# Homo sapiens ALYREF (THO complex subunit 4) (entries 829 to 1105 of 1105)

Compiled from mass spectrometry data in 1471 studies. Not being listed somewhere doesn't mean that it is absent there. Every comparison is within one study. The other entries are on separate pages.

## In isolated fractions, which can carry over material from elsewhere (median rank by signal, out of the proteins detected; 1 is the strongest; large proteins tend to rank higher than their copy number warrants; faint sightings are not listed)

HEK293F cells, nucleus	#56 of 5100 (1 study)
Jurkat cells, nucleus	#35 of 1900 (1 study)
HEK293 cells, nucleoplasm	#54 of 3700 (2 studies, 49 to 59)
SU-DHL-5 cells, chromatin	#54 of 3400 (1 study)
H9 embryonic stem cells, acid extractome	#10 of 110 (1 study)
HAP1 cells, nucleus	#57 of 2400 (1 study)
MDA-MB-231 cells, nucleus	#82 of 4600 (1 study)
U-87 MG cells, histones	#23 of 320 (1 study)
podocytes, integrin adhesion complexes	#24 of 280 (1 study)
HEK293 cells, chromatin	#99 of 4500 (1 study)
U2OS cells, chromatin	#110 of 4400 (2 studies)
BLaER1 cells, chromatin	#130 of 4800 (1 study)
naive pluripotent stem cells, chromatin	#160 of 5600 (1 study)
foreskin fibroblasts, nucleus	#140 of 4500 (1 study)
iPSC-derived cardiac fibroblast matrix, decellularized extracellular matrix	#170 of 5700 (1 study)
KBM-7 cells, chromatin	#160 of 3200 (1 study)
rhabdomyosarcoma cells, membranes	#190 of 4500 (1 study)
U2OS cells, nucleus	#140 of 2300 (2 studies, 71 to 210)
NGP cells, plasma membrane	#220 of 5500 (1 study)
HCT116 cells, nucleus	#170 of 3100 (4 studies, 64 to 280)
A549 cells, nucleus	#130 of 1500 (1 study)
HEK293 cells, Sarkosyl-soluble fraction	#190 of 3300 (1 study)
HD-MB03 cells, nucleus	#160 of 2200 (1 study)
breast cancer cell lines, culture medium	#140 of 1500 (1 study)
Huh7 cells, polysomes (Homo sapiens with Dengue virus)	#110 of 880 (1 study)
NCI-H358 tumoroids, extracellular matrix extract	#180 of 2500 (1 study)
RPE1 cells, chromatin	#250 of 4600 (1 study)
NLF cells, plasma membrane	#240 of 4300 (1 study)
Huh7 cells, polysomes (Homo sapiens with Poliovirus)	#120 of 990 (1 study)
Huh7 cells, polysomes (Homo sapiens with Zika virus)	#120 of 960 (1 study)
coronary artery endothelial cells, nucleus	#140 of 1200 (1 study)
Huh7 cells, polysomes	#130 of 990 (1 study)
SH-SY5Y cells, plasma membrane	#300 of 4600 (1 study)
MIA PaCa-2 cells, membranes	#210 of 2300 (1 study)
IMR-5 cells, plasma membrane	#310 of 4500 (1 study)
HEK293 cells, mitochondria	#400 of 6900 (3 studies, 180 to 1100)
fibroblasts, nucleus	#400 of 6600 (1 study)
HL-60 cells, nucleus	#200 of 1600 (2 studies, 160 to 230)
glioblastoma cells, mitochondria-associated membranes	#430 of 7500 (1 study)
fibroblasts, nucleus (Homo sapiens with Murine respirovirus)	#410 of 6600 (1 study)
HEK293F cells, sucrose cushion pellet	#230 of 2000 (1 study)
MCF-7 cells, culture medium	#120 of 580 (1 study)
colorectal cancer organoids, culture medium	#330 of 3700 (1 study)
fetal cortex cerebroids, cellular CHAPS-soluble fraction	#280 of 2700 (1 study)
engineered vascular tissue, ECM-enriched extract (guanidine)	#490 of 7800 (1 study)
THP-1 macrophages, culture medium	#160 of 820 (2 studies, 100 to 230)
HCT116 cells, nucleoli	#180 of 970 (1 study)
LS1034 cells, culture medium	#440 of 5700 (1 study)
IMR-90 cells, insoluble fraction	#510 of 7300 (1 study)
KG-1a cells, SMA-resistant membranes	#320 of 2700 (1 study)
apoptotic bodies, extracellular vesicles	#290 of 2200 (1 study)
Jurkat cells, SMA-resistant membranes	#240 of 1500 (1 study)
stomach, ultrafiltrate below 10 kDa	#260 of 1700 (1 study)
HCT116 cells, membranes	#350 of 3100 (2 studies, 350 to 360)
PNT2 cells, membranes	#350 of 3000 (1 study)
HCT116 cells, cytoplasm	#370 of 3200 (1 study)
brain microvascular endothelial cells, culture medium	#270 of 1700 (1 study)
kidney organoids, extracellular matrix	#400 of 3500 (1 study)
ASC52telo cells, extracellular vesicles	#420 of 3700 (1 study)
tumoroids, culture medium	#190 of 760 (1 study)
SW480 cells, culture medium	#420 of 3700 (2 studies, 410 to 430)
SK-BR-3 cells, membranes	#350 of 2500 (1 study)
U2OS cells, microtubule-enriched residue	#380 of 2800 (1 study)
SK-N-AS cells, plasma membrane	#480 of 4400 (1 study)
MDA-MB-231 cells, membranes	#480 of 4300 (1 study)
KU812 cells, RNA-binding proteome	#270 of 1400 (1 study)
kidney organoids, cellular fraction	#480 of 4100 (1 study)
U2OS cells, SDS-insoluble fraction	#250 of 1000 (1 study)
NB-EBC1 cells, plasma membrane	#550 of 5000 (1 study)
SK-N-BE(2)-C cells, plasma membrane	#580 of 4900 (1 study)
LoVo cells, culture medium	#380 of 2100 (1 study)
pancreatic cancer cell lines, cell surface	#540 of 3600 (1 study)
AC16 cells, extracellular vesicles	#410 of 2000 (1 study)
PC-3 cells, membranes	#620 of 4600 (1 study)
umbilical vein endothelial cells, mitochondria	#490 of 2900 (1 study)
SH-SY5Y cells, extracellular neuromelanin-like granules	#400 of 1900 (1 study)
umbilical vein endothelial cells, mitochondria (Homo sapiens with Acinetobacter baumannii)	#470 of 2600 (1 study)
dermal fibroblasts, extracellular matrix	#350 of 1400 (1 study)
Kelly cells, plasma membrane	#550 of 3400 (1 study)
U2OS cells, mitochondria-enriched membranes	#600 of 3900 (1 study)
THP-1 cells, culture medium	#430 of 2000 (1 study)
HEK293T cells, FUS droplets	#480 of 2400 (1 study)
neuroblastoma tumoroids, culture medium	#340 of 1200 (1 study)
MDS-L cells, nucleus	#490 of 2400 (1 study)
RPE1 cells, DNA-protein cross-links	#470 of 2200 (1 study)
neuroblastoma xenograft, plasma membrane	#660 of 4300 (1 study)
3D bone model, culture medium	#480 of 2300 (1 study)
HCT116 cells, culture medium	#500 of 2400 (2 studies, 450 to 560)
Caco-2 cells, culture medium	#470 of 2000 (1 study)
IMR-90 cells, soluble fraction	#890 of 7100 (1 study)
engineered vascular tissue, soluble extract	#970 of 8100 (1 study)
glioblastoma cells, culture medium	#520 of 2400 (1 study)
NCCIT cells, membranes	#630 of 3400 (1 study)
PANC-1 cells, culture medium	#580 of 2800 (1 study)
HT-29 cells, culture medium	#510 of 2200 (1 study)
ARH-77 cells, cell surface	#560 of 2500 (1 study)
Caco-2 cells, membranes	#570 of 2600 (1 study)
MIA PaCa-2 cells, culture medium	#580 of 2600 (2 studies, 540 to 610)
pancreatic ductal adenocarcinoma cells, secretome	#640 of 3100 (1 study)
MEG-01 cells, secretome	#560 of 2300 (1 study)
HEK293 cells, polysome fractions 11-20	#560 of 2300 (1 study)
iPSC-derived motor neurons, synaptosomes	#700 of 3300 (1 study)
HEK293 cells, polysome fractions 9-10	#650 of 2900 (1 study)
HAP1 cells, mitochondria	#640 of 2700 (1 study)
lung adenocarcinoma cell lines, membranes	#610 of 2200 (1 study)
H1299 cells, nuclear inclusions	#760 of 3300 (1 study)
HEK293F cells, cytosol	#730 of 2900 (1 study)
fibroblasts, mitochondria	#660 of 2300 (1 study)
dental pulp stem cells, culture medium	#650 of 2300 (1 study)
MDA-MB-231 cells, cytosol	#890 of 4200 (1 study)
COLO 205 cells, culture medium	#660 of 2200 (1 study)
myotubes, culture medium	#700 of 2500 (1 study)
HEK293F cells, cytoplasm	#1100 of 5700 (1 study)
BEAS-2B cells, nucleus	#860 of 3600 (1 study)
BEAS-2B cells, cytoplasm	#900 of 3800 (1 study)
colorectal cancer cell lines, culture medium	#930 of 4100 (1 study)
NBL-S cells, plasma membrane	#1000 of 4800 (1 study)
HEK293 cells, soluble fraction	#990 of 4300 (1 study)
HCT116 cells, mitochondria	#800 of 2700 (1 study)
MCF7 cells, extracellular vesicles	#790 of 2600 (1 study)
HEK293F cells, microsomes	#1000 of 3500 (1 study)
retina, RIPA buffer extract	#1200 of 4600 (1 study)
lung cancer cell lines, culture medium	#1100 of 4100 (1 study)
retina, lysis buffer extract	#1200 of 4400 (1 study)
pancreatic cancer cell lines, culture medium	#1200 of 4100 (1 study)
A549 cells, early endosomes (Homo sapiens with Influenza A virus)	#1700 of 7400 (1 study)
A549 cells, late endosomes (Homo sapiens with Influenza A virus)	#1900 of 7200 (1 study)

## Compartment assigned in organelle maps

nucleus	U2OS cells, NCI-H1975 cells, NCI-H727 cells, liver, HEK293 cells, SGBS adipocytes, SGBS preadipocytes, THP-1 cells, iNeurons, CFBE41o- cells

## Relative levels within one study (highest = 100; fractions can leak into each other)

haematopoietic and lymphoid cancer cell lines 100, autonomic ganglia cancer cell lines 99, upper aerodigestive tract cancer cell lines 73, stomach cancer cell lines 69, down to pleura cancer cell lines 37
neural progenitor cells 100, induced pluripotent stem cells 78, cortical neurons 49
EBV B lymphoblastoid cells cell surface 100, SUP-B15 cells cell surface 46, BEL-1 cells cell surface 40, KOPN-8 cells cell surface 39, down to RS4;11 cells cell surface 17
NB4 cells 100, Kasumi-1 cells 89, Mono-Mac-6 cells 89, THP-1 cells 86, down to HL-60 cells 41
SU.86.86 cells 100, KYSE-270 cells 87, COR-L24 cells 83, TT cells 33
embryonic stem cells 100, 2102Ep cells 72, foreskin fibroblasts 38
fractions of trophectoderm stem cells: whole 100, nanovesicles 54
pelvis 100, vertebra 51, skull 44
white adipose tissue 100, stromal vascular fraction 67, adipocytes 36
colorectal cancer cell lines culture medium 100, lung cancer cell lines culture medium 73, pancreatic cancer cell lines culture medium 65, cancer-associated fibroblasts culture medium 53
SW1990 cells 100, MIA PaCa-2 cells 68, Panc 10.05 cells 56, AsPC-1 cells 52, down to HPAC cells 38
PANC-1 and stellate cell co-culture 100, PANC-1 cells 98, pancreatic stellate cells 20
NIH:OVCAR-3 cells 100, OVSAHO cells 86, ES-2 cells 82, CaOV3 cells 73, down to KURAMOCHI cells 43
fractions of neural stem cells: nucleus 100, whole 27, cytosol 24

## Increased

human A375 melanoma cells; CR-1-31-B (10 nM, 36 h) vs DMSO: 1.6-fold (n=4)
BRAF-inhibitor-resistant human A375R melanoma cells selected with PLX4032; CR-1-31-B (10 nM, 36 h) vs DMSO: 1.5-fold (n=4)
primary human brain astrocytes cultured from healthy cortical tissue; SARS-CoV-2 infection vs mock: 1.3-fold (n=3)
primary human brain astrocytes cultured from healthy cortical tissue; HIV-1 and SARS-CoV-2 co-infection vs mock: 1.8-fold (n=3)
human cerebral organoids derived from stem cells; day 25 vs day 0 of differentiation: 1.6-fold (n=4)
colon tissue from colorectal cancer patients; colorectal cancer tumor vs adjacent normal tissue: 1.7-fold (n=45)
human HT-29 colorectal adenocarcinoma cells; 50 µM mitragynine (24 h) vs DMSO vehicle: 1.8-fold (n=5)
polysomes isolated from human Huh7 cells; poliovirus (3 h) vs mock: 2.4-fold (n=3)
polysomes isolated from human Huh7 cells; poliovirus (4 h) vs mock: 2.4-fold (n=3)
small extracellular vesicles from the supernatant of human iPSC-derived astrocytes; JC polyomavirus infection (day 14) vs mock infection: 1.8-fold (n=4)
small extracellular vesicles from the supernatant of human iPSC-derived astrocytes; JC polyomavirus infection (day 21) vs mock infection: 4.6-fold (n=4)
small extracellular vesicles from the supernatant of human iPSC-derived astrocytes; JC polyomavirus infection (day 28) vs mock infection: 6.2-fold (n=4)
human KOLF2.1J iPSCs differentiated into neurons in culture; day 7 of neuronal differentiation vs undifferentiated iPSCs: 1.8-fold (n=5)
human Ff-I01 iPSCs differentiated into hepatocyte-like cells in 2D culture; day 9 of differentiation vs day 0 iPSCs: 1.5-fold (n=3)
human Ff-I01 iPSCs differentiated into hepatocyte-like cells in 2D culture; day 11 of differentiation vs day 0 iPSCs: 1.9-fold (n=3)
liver tissue from patients with hepatocellular carcinoma; hepatocellular carcinoma tumor vs adjacent non-tumor tissue: 2.6-fold (n=124)
formalin-fixed paraffin-embedded liver tissue from patients with hepatocellular carcinoma; lymphocyte-rich hepatocellular carcinoma vs adjacent normal tissue: 1.7-fold (n=13)
immune cell-depleted cell pellets (tumor, hepatocyte and stromal cells) from liver tissue of patients with hepatocellular carcinoma; hepatocellular carcinoma tumor vs adjacent non-tumorous liver: 3.3-fold (n=29)
human MDA-MB-231 breast cancer cells vs human MCF-10A breast epithelial cells; MDA-MB-231 triple-negative breast cancer cells vs non-tumorigenic MCF-10A cells: 1.5-fold (n=9)
WHO grade I meningioma tumour tissue from patients; formalin-fixed paraffin-embedded vs fresh frozen preservation: 2.6-fold (n=8)
mitochondria isolated from COX4I1-knockout human MOLM-13 leukemia cells; wild-type COX4I1 cDNA vs empty vector: 1.6-fold (n=3)
extracellular vesicles secreted by human MOLM-14 acute myeloid leukemia cells; 100 nM crenolanib vs DMSO control: 1.3-fold (n=3)
formalin-fixed paraffin-embedded pancreas tissue from people; acinar cell carcinoma vs normal: 2.2-fold (n=9)
formalin-fixed paraffin-embedded pancreas tissue from people; pancreatoblastoma vs normal: 3.3-fold (n=9)
formalin-fixed paraffin-embedded soft tissue sarcoma tumours from patients; synovial sarcoma vs undifferentiated pleomorphic sarcoma: 1.7-fold (n=8)
human SW620 colorectal cancer cells; oxaliplatin vs untreated, both with OGT knockdown: 3.3-fold (n=3)
human SW620 colorectal adenocarcinoma cells vs human SW480 colorectal adenocarcinoma cells; SW620 vs SW480 cells: 1.6-fold (n=3)
chromatin fraction of human U2OS cells; H2O2 (60 min) vs untreated: 1.5-fold (n=4)
culture supernatant of human U937 cells; TNF plus Smac mimetic plus IDN-6556 (3 h) vs untreated: 2.6-fold (n=4)

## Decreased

human A549 lung carcinoma cells (lysate); actinomycin D + nutlin-3a vs untreated: 1.6-fold (n=3)
human A549 lung adenocarcinoma cells; bleomycin (60 ug/mL, 72 h) vs DMSO control: 1.6-fold (n=5)
primary B cells isolated from human peripheral blood and cultured; EBV infection (14 days) vs uninfected: 1.3-fold (n=3)
chronically stimulated human primary CD8+ T cells expanded in culture; TWS119 (7 µmol/L) vs DMSO: 1.7-fold (n=3)
cortical neurons differentiated from human induced pluripotent stem cells vs neural progenitor cells differentiated from human induced pluripotent stem cells; neurons vs neural progenitor cells: 2.1-fold (n=6)
10-week cortical organoids differentiated from human induced pluripotent stem cells vs human induced pluripotent stem cells (UCLiOO017-A-1 line); cortical organoids (IDMA medium) vs undifferentiated iPSCs: 3.2-fold (n=3)
10-week cortical organoids differentiated from human induced pluripotent stem cells vs human induced pluripotent stem cells (UCLiOO017-A-1 line); cortical organoids (BrainPhys medium) vs undifferentiated iPSCs: 6.5-fold (n=3)
normal human dermal fibroblasts cultured in vitro; conversion into adipocyte-like cells vs non-converted fibroblasts: 1.7-fold (n=6)
human neocortex-derived neuroepithelial stem cell cultures; 120 days of differentiation vs undifferentiated stem cells: 2.4-fold (n=2)
culture medium of human HaCaT keratinocytes; V8 protease (24 h) vs vehicle control: 5.2-fold (n=5)
human HCC827 lung adenocarcinoma cells; gefitinib-resistant HCC827/GR vs parental HCC827: 1.6-fold (n=3)
human HCCLM3 hepatocellular carcinoma cells; TGFB1 (10 ng/mL, 48 h) vs untreated: 1.7-fold (n=3)
human HEK293T cells; MG132 vs DMSO in cysteine-free medium: 1.8-fold (n=4)
human induced pluripotent stem cells undergoing hepatogenic differentiation; day 12 of HC3X differentiation vs day 0 undifferentiated: 2.2-fold (n=4)
human induced pluripotent stem cells undergoing hepatogenic differentiation; day 20 of HC3X differentiation vs day 0 undifferentiated: 2.1-fold (n=4)
human hTERT RPE-1 retinal pigment epithelial cells; ionizing radiation-induced senescence vs proliferating cells: 2.4-fold (n=4)
NP-40-soluble fraction of human IMR90 lung fibroblasts; replicative senescent vs proliferative: 1.7-fold (n=4)
NP-40-soluble fraction of human IMR90 lung fibroblasts; replicative senescent vs proliferative, both ATP-supplemented: 1.7-fold (n=4)
human hiPSC-derived Ngn2-induced neurons vs human hiPSCs; Ngn2-induced neurons (18 days) vs hiPSCs: 2.9-fold (n=2)
H9 human embryonic stem cells differentiating into induced neurons by NGN2 induction; day 1 vs day 0 of neuronal differentiation: 1.3-fold (n=2)
H9 human embryonic stem cells differentiating into induced neurons by NGN2 induction; day 2 vs day 0 of neuronal differentiation: 1.4-fold (n=2)
human iPSC-derived NGN2-induced glial-free excitatory neurons (igNeurons) differentiated from iPSCs; day 40 neurons vs undifferentiated iPSCs: 4.1-fold (n=3)
human H9 embryonic stem cell-derived induced neurons at day 20 of differentiation; ATG12 knockout vs wild type: 1.3-fold (n=4)
human iPSC-derived cells carrying doxycycline-inducible NGN2, cultured feeder-free; day 7 of neuronal induction vs undifferentiated iPSCs: 1.9-fold (n=3)
human iPSC-derived cells carrying doxycycline-inducible NGN2, cultured feeder-free; day 14 of neuronal induction vs undifferentiated iPSCs: 2.1-fold (n=3)
human iPSC-derived cardiomyocytes; day 60 vs day 5 of maturation, wild type: 2.4-fold (n=3)
human iPSC-derived cardiomyocytes; day 60 vs day 5 of maturation, cTnC D65A mutant: 2.6-fold (n=3)
human iPSC-derived (KOLF2.1J) neurons differentiated for 21 days; H1N1 (MOI 5, 5 days) vs mock infection: 1.5-fold (n=3)
lysosomes isolated by Lyso-IP from human K562 CRISPRi cells (total lysosomal extract); MYLIP knockdown vs non-targeting control: 1.4-fold (n=3)
lysosomes isolated by Lyso-IP from human K562 CRISPRi cells (total lysosomal extract); ATP6V1E1 knockdown vs non-targeting control: 2.4-fold (n=3)
human LM3 hepatocellular carcinoma cells; MALAT1 knockdown vs negative control: 1.5-fold (n=3)
membrane proteins from human lung adenocarcinoma cell lines; CL1-5 cell line vs CL1-0 cell line: 4.9-fold (n=3)
airway cells laser-microdissected from human lung tissue sections; fibrotic honeycomb airways vs non-fibrotic control airways: 1.6-fold (n=6)
monocyte-derived myeloid cells from healthy human blood donors vs monocytes from healthy human blood donors; M2 macrophages vs monocytes: 2.5-fold (n=3)
human MDA-MB-231 breast cancer cells; palbociclib (7 days) vs DMSO, in serum-containing medium: 2.3-fold (n=2)
human MDA-MB-231 breast cancer cells; palbociclib (7 days) vs DMSO, serum-free medium for the last 24 h: 2-fold (n=3)
primary human monocyte-derived macrophages differentiated in vitro from blood CD14+ monocytes; M2c (M-CSF, then IL-10) vs M1 (GM-CSF, then LPS and IFN-γ): 4.4-fold (n=4)
human NCI-H510 small cell lung cancer cells with doxycycline-inducible ONECUT2; ONECUT2 induction with doxycycline vs uninduced: 1.5-fold (n=4)
human NCI-H660 cells; compound T (48 h) vs DMSO: 1.6-fold (n=3)
human PaTu-8902 pancreatic cancer cells; 5 uM brequinar (24 h) vs DMSO: 1.5-fold (n=3)
human ReNcell neural stem cells differentiated into neurons; day 8 vs day 0 of neuronal induction, 2D culture: 1.4-fold (n=2)
human ReNcell neural stem cells differentiated into neurons; day 18 vs day 0 of neuronal induction, 2D culture: 1.9-fold (n=2)
human ReNcell neural stem cells differentiated into neurons; day 8 vs day 0 of neuronal induction, 3D culture: 1.6-fold (n=2)
human ReNcell neural stem cells differentiated into neurons; day 18 vs day 0 of neuronal induction, 3D culture: 2.9-fold (n=2)
human RPE1 cells arrested in G1 with palbociclib; palbociclib 6 days vs 2 days: 1.3-fold (n=3)
human RPE1 cells arrested in G1 with palbociclib; palbociclib alone (enlarged) vs palbociclib plus Torin1 for 6 days: 1.5-fold (n=3)
DNA-cross-linked proteins purified (PxP) from human RPE1 cells; 6 h recovery vs no recovery after 1.75 mM formaldehyde, wild type: 2.9-fold (n=3)
DNA-cross-linked proteins purified (PxP) from human RPE1 cells; 6 h recovery vs no recovery after 1.75 mM formaldehyde, CSB knockout: 8.1-fold (n=3)
human SH-SY5Y neuroblastoma cells infected with Trypanosoma cruzi; ST8Sia2 siRNA silencing vs transfection reagent alone, both infected with T. cruzi: 2.1-fold (n=3)
human SH-SY5Y neuroblastoma cells; retinoic acid in 10% FBS for 6 days vs undifferentiated: 1.5-fold (n=3)
human SH-SY5Y neuroblastoma cells; retinoic acid in 3% FBS for 6 days vs undifferentiated: 1.9-fold (n=3)
human SH-SY5Y neuroblastoma cells; retinoic acid then retinoic acid plus TPA in 3% FBS for 6 days vs undifferentiated: 1.7-fold (n=3)
human SKOV3-IP1 ovarian cancer cells; 500 nM decitabine vs untreated: 1.8-fold (n=3)
human THP-1 cells; Semliki Forest virus infection vs mock: 2.4-fold (n=4)
human WI-38 fibroblast cells; aging vs control: 2-fold

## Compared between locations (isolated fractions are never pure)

Homo sapiens; embryonal carcinoma cells vs foreskin fibroblasts: 2.1-fold higher (n=3)
Homo sapiens; primary adipocytes vs stromal vascular fraction: 1.8-fold lower (n=7)
Homo sapiens culture medium; CAF secretome vs colorectal cancer cell secretome: 1.6-fold lower (n=9)
Homo sapiens; cancer-associated fibroblasts vs cancer cell lines: 2.3-fold lower (n=3)
Homo sapiens CD4+ T cells; nucleus vs cytosol, resting cells: 6.5-fold higher (n=3)
Homo sapiens cultured cells; nucleus vs cytoplasm in mock-infected cells: 20-fold higher (n=4)
Homo sapiens; embryonic stem cells vs foreskin fibroblasts: 2.6-fold higher (n=3)
laser-capture microdissected formalin-fixed lung tissue from humans; epithelium overlying fibroblastic foci vs IPF alveoli: 2.8-fold higher (n=11)
Homo sapiens; foreskin fibroblasts vs H9 embryonic stem cells: 1.3-fold lower (n=3)
Homo sapiens foreskin fibroblasts; nuclear vs cytoplasmic fraction, mock-infected: 28-fold higher (n=3)
Homo sapiens; HCT116 vs HCT15 cells, both with BSA vehicle: 1.6-fold higher (n=6)
Homo sapiens HEK293F cells; nuclear fraction vs cytoplasmic fraction: 27-fold higher (n=4)
human HEK293T cells expressing cleavable epitope-tagged SEC61b; microsomes vs cell lysate: 1.5-fold higher (n=3)
Homo sapiens iPSC-derived cortical neurons; neurites vs somata, wild-type ZNF804A: 1.7-fold lower (n=5)
extracellular vesicles from conditioned medium of human Jurkat cells; 100,000 g pellet vs 10,000 g pellet: 3.4-fold lower (n=3)
Homo sapiens; KURAMOCHI vs OVSAHO cells: 2-fold lower (n=6)
Homo sapiens; KURAMOCHI vs NIHOVCAR3 cells: 2.3-fold lower (n=6)
Homo sapiens; KURAMOCHI vs CAOV3 cells: 1.7-fold lower (n=6)
sorted cells of the IDH1-mutant astrocytoma-derived line LGG275 after growth factor withdrawal; CD44-negative GLAST-negative oligodendrocyte-like cells vs CD44-positive GLAST-positive astrocyte-like cells: 1.6-fold higher (n=3)
Homo sapiens; MCF-7 vs HEK293 cells: 1.6-fold lower (n=3)
human neural stem cells; nucleus vs whole cell input: 3.3-fold higher (n=4)
human neural stem cells; nucleus vs cytosol: 4.2-fold higher (n=4)
Homo sapiens; stroma vs tumor epithelium: 2-fold lower (n=15)
Homo sapiens; PC3 vs 22RV1 cells, both vehicle controls in full medium: 2-fold lower (n=2)
Homo sapiens; RKO cells vs iPSCs: 1.5-fold higher (n=3)
Homo sapiens; skull vs pelvis: 2.3-fold lower (n=15)
formalin-fixed paraffin-embedded mid-gestation human fetal brain tissue (14-16 gestational weeks); spinal cord vs cerebral cortex: 2.6-fold lower (n=6)
human SW480 colorectal cancer cells; small extracellular vesicles vs cell lysate: quantified only in SW480 lysate (n=3)
human SW480 colorectal cancer cells; small membrane-bound remnants vs cell lysate: quantified only in SW480 lysate (n=3)
human SW620 colorectal cancer cells; small membrane-bound remnants vs cell lysate: 9-fold lower (n=3)
Homo sapiens; whole adipose tissue vs stromal vascular fraction: 1.6-fold higher (n=7)

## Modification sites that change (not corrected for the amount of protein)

S239 phosphorylation (Q86V81): human cardiac myocytes (HCM) in culture; 10% serum (10 min) vs untreated: 2-fold higher (n=4)
S239 phosphorylation (Q86V81): human iPSC-derived alveolar epithelial type 2 cells carrying doxycycline-inducible KRAS G12D; doxycycline-induced KRAS G12D vs vehicle: 1.4-fold lower (n=4)
S239 phosphorylation (Q86V81): human MIA PaCa-2 pancreatic cancer cells; MRTX1257 (24 h) vs DMSO: 1.3-fold higher (n=4)
S239 phosphorylation (Q86V81): human PANC-1 pancreatic carcinoma cells; vvDD-IL2 vaccinia virus infection vs mock: 1.7-fold higher (n=4)
S239 phosphorylation (Q86V81): human retinal pigment epithelial cells; USP7 inhibitor (2 h) vs untreated: 1.3-fold higher (n=3)
S239 phosphorylation (Q86V81): human SW-480 colorectal adenocarcinoma cells; LB-100 (4 µM, 12 h) vs untreated: 1.8-fold higher (n=4)
S239 phosphorylation (Q86V81): human U2OS osteosarcoma cells; ionizing irradiation vs untreated, RNA-Bee lysis: 1.9-fold higher (n=3)
S34 phosphorylation (Q86V81): human PANC-1 pancreatic carcinoma cells; vvDD-IL2 vaccinia virus infection vs mock: 2.2-fold lower (n=4)
S8 phosphorylation (Q86V81): human pancreatic ductal adenocarcinoma cells; copanlisib (24 h) vs vehicle control (24 h): 2.1-fold lower (n=3)
S8 phosphorylation (Q86V81): human pancreatic ductal adenocarcinoma cells; copanlisib plus subasumstat (24 h) vs vehicle control (24 h): 1.8-fold lower (n=3)
S8 phosphorylation (Q86V81): human retinal pigment epithelial cells; USP7 inhibitor (4 h) vs untreated: 1.5-fold lower (n=2)
S8 phosphorylation (Q86V81): human retinal pigment epithelial cells; okadaic acid vs untreated: 4.5-fold higher (n=3)
S8 phosphorylation (Q86V81): human RPE-1 retinal pigment epithelial cells; kinase-dead DYRK1A(K188R)-SFB vs wild-type DYRK1A-SFB overexpression: 1.7-fold higher (n=4)
S8 phosphorylation (Q86V81): human U2OS osteosarcoma cells; ionizing irradiation vs untreated, RNA-Bee lysis: 1.9-fold lower (n=3)
S94 phosphorylation (Q86V81): human DLD-1 cells; 10% serum (10 min) vs untreated: 3.6-fold higher (n=4)
S94 phosphorylation (Q86V81): human HaCaT cells; 10% serum (10 min) vs untreated: 63-fold higher (n=4)
S94 phosphorylation (Q86V81): human retinal pigment epithelial cells; USP7 inhibitor (2 h) vs untreated: 3.1-fold lower (n=3)
S94 phosphorylation (Q86V81): human retinal pigment epithelial cells; USP7 inhibitor (4 h) vs untreated: 2.8-fold lower (n=2)
S94 phosphorylation (Q86V81): human retinal pigment epithelial cells; okadaic acid vs untreated: 2.9-fold lower (n=3)
S94 phosphorylation (Q86V81): human RPE-1 retinal pigment epithelial cells; DYRK1A(WT)-SFB overexpression vs parental: 2.1-fold lower (n=4)